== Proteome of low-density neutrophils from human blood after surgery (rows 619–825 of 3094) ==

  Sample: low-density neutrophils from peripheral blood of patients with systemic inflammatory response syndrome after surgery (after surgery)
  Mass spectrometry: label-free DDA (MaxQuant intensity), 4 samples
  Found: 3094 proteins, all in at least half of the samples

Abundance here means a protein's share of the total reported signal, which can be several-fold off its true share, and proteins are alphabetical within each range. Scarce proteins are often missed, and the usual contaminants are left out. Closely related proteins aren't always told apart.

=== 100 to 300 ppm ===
  AARS1 [P49588]
  ACAA2 [P42765]
  ACSL1 [P33121]
  ADAR [P55265]
  ADD1 [P35611]
  ADGRE5 [P48960]
  AGL [P35573]
  AIF1 [P55008]
  ALDH16A1 [Q8IZ83]
  AP2A1 [O95782]
  AP2B1 [P63010]
  APAF1 [O14727]
  APBB1IP [Q7Z5R6]
  APOBR [Q0VD83]
  ARAP1 [Q96P48]
  ARFGEF1 [Q9Y6D6]
  ARHGAP45 [Q92619]
  ASAH1 [Q13510]
  ATG7 [O95352]
  ATIC [P31939]
  ATL3 [Q6DD88]
  ATP1A1 [P05023]
  ATP6V1E1 [P36543]
  ATP6V1G1 [O75348]
  ATP8A1 [Q9Y2Q0]
  BANF1 [O75531]
  BLVRB [P30043]
  C1QBP [Q07021]
  CACYBP [Q9HB71]
  CCDC88B [A6NC98]
  CDK1 [P06493]
  CEACAM6 [P40199]
  CEBPE [Q15744]
  COPG1 [Q9Y678]
  CPPED1 [Q9BRF8]
  CTSZ [Q9UBR2]
  CYB5R3 [P00387]
  CYP4F3 [Q08477]
  CZIB [Q9NWV4]
  DAZAP1 [Q96EP5]
  DCTN2 [Q13561]
  DDT/DDTL [P30046]
  DDX3X [O00571]
  DDX6 [P26196]
  DPP3 [Q9NY33]
  EEF1B2 [P24534]
  EIF2S1 [P05198]
  EIF2S3/EIF2S3B [P41091]
  EIF3D [O15371]
  EIF3E [P60228]
  EIF4H [Q15056]
  ELAVL1 [Q15717]
  ELMO1 [Q92556]
  EML4 [Q9HC35]
  ERAP1 [Q9NZ08]
  ESD [P10768]
  ETHE1 [O95571]
  EWSR1 [Q01844]
  FES [P07332]
  FKBP3 [Q00688]
  FN1 [P02751]
  GARS1 [P41250]
  GART [P22102]
  GLOD4 [Q9HC38]
  GOT2 [P00505]
  GPD2 [P43304]
  GPX1 [P07203]
  GSDMD [P57764]
  GSTK1 [Q9Y2Q3]
  GSTM1 [P09488]
  H6PD [O95479]
  HADH [Q16836]
  HCFC1 [P51610]
  HDAC1 [Q13547]
  HEXB [P07686]
  HINT1 [P49773]
  HNRNPH3 [P31942]
  HSD17B11 [Q8NBQ5]
  HSD17B4 [P51659]
  IARS1 [P41252]
  ICAM3 [P32942]
  IFI16 [Q16666]
  IGF2R [P11717]
  IL16 [Q14005]
  IPO5 [O00410]
  KHDRBS1 [Q07666]
  LGALS1 [P09382]
  LMAN1 [P49257]
  LPCAT2 [Q7L5N7]
  LRPPRC [P42704]
  LYPLA1 [O75608]
  MAP2K1 [Q02750]
  MAT2A [P31153]
  MCM3 [P25205]
  MCM4 [P33991]
  MCM5 [P33992]
  MICAL1 [Q8TDZ2]
  MOB4 [Q9Y3A3]
  MSRA [Q9UJ68]
  NAMPT [P43490]
  NANS [Q9NR45]
  NASP [P49321]
  NCKAP1L [P55160]
  NCLN [Q969V3]
  NDUFA4 [O00483]
  NDUFS1 [P28331]
  NIPSNAP3A [Q9UFN0]
  NNT [Q13423]
  NUDC [Q9Y266]
  OXSR1 [O95747]
  PAFAH1B1 [P43034]
  PAICS [P22234]
  PARP1 [P09874]
  PDHB [P11177]
  PDXK [O00764]
  PGLS [O95336]
  PHB2 [Q99623]
  PML [P29590]
  PPA2 [Q9H2U2]
  PPP1CB [P62140]
  PPP1R7 [Q15435]
  PPP2CA/PPP2CB [P67775]
  PRF1 [P14222]
  PRPF19 [Q9UMS4]
  PRSS57 [Q6UWY2]
  PSMA2 [P25787]
  PSMA3 [P25788]
  PSMB2 [P49721]
  PSMB4 [P28070]
  PSMB8 [P28062]
  PSMC1 [P62191]
  PSMC3 [P17980]
  PSMC5 [P62195]
  PSMC6 [P62333]
  PSMD1 [Q99460]
  PSMD13 [Q9UNM6]
  PTPRJ [Q12913]
  PTX3 [P26022]
  QARS1 [P47897]
  RAB21 [Q9UL25]
  RAB3D [O95716]
  RARS1 [P54136]
  RASAL3 [Q86YV0]
  RBMX/RBMXL1 [P38159]
  ROCK1 [Q13464]
  RPL14 [P50914]
  RPL17 [P18621]
  RPL19 [P84098]
  RPL23 [P62829]
  RPL23A [P62750]
  RPL27 [P61353]
  RPL30 [P62888]
  RPL35 [P42766]
  RPL35A [P18077]
  RPS14 [P62263]
  RPS21 [P63220]
  RPS26/RPS26P11 [P62854]
  RPS28 [P62857]
  RPS5 [P46782]
  RRBP1 [Q9P2E9]
  RTN3 [O95197]
  RUVBL1 [Q9Y265]
  SACM1L [Q9NTJ5]
  SDHA [P31040]
  SEC31A [O94979]
  SEPTIN9 [Q9UHD8]
  SERBP1 [Q8NC51]
  SF3A1 [Q15459]
  SIRPA/SIRPB1 [P78324]
  SLK [Q9H2G2]
  SMARCA5 [O60264]
  SMCHD1 [A6NHR9]
  SNRPD1 [P62314]
  SNRPE [P62304]
  SOD1 [P00441]
  SORL1 [Q92673]
  SRI [P30626]
  SRRT [Q9BXP5]
  ST13/ST13P5/ST13P4 [P50502]
  STT3A [P46977]
  SUB1 [P53999]
  SUMO2/SUMO4/SUMO3 [P61956]
  SURF4 [O15260]
  TARDBP [Q13148]
  TES [Q9UGI8]
  THBS1 [P07996]
  TMOD3 [Q9NYL9]
  TOP1 [P11387]
  TPD52L2 [O43399]
  TPR [P12270]
  TSNAX [Q99598]
  TXNRD1 [Q16881]
  U2AF2 [P26368]
  UBA6 [A0AVT1]
  UBE2V2 [Q15819]
  UBR4 [Q5T4S7]
  USO1 [O60763]
  USP15 [Q9Y4E8]
  USP5 [P45974]
  USP7 [Q93009]
  VAMP8 [Q9BV40]
  VAV1 [P15498]
  VDAC3 [Q9Y277]
  VPS26A [O75436]
  VPS4B [O75351]
  WDFY1 [Q8IWB7]
  YARS1 [P54577]